**rps502 (Small ribosomal subunit protein uS7B) in Schizosaccharomyces pombe**

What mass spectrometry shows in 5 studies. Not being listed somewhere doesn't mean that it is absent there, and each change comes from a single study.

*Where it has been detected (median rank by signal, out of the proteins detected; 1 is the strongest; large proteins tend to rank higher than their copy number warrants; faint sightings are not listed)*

* cultured cells — no. 120 of 2400 (4 studies, 76 to 550)

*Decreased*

* phosphate-free medium for 4 h vs before starvation — Schizosaccharomyces pombe whole-cell lysates — 1.4x
* phosphate-free medium for 8 h vs before starvation — Schizosaccharomyces pombe whole-cell lysates — 2.4x
* phosphate-free medium for 12 h vs before starvation — Schizosaccharomyces pombe whole-cell lysates — 3.2x
* phosphate-free medium for 24 h vs before starvation — Schizosaccharomyces pombe whole-cell lysates — 4.4x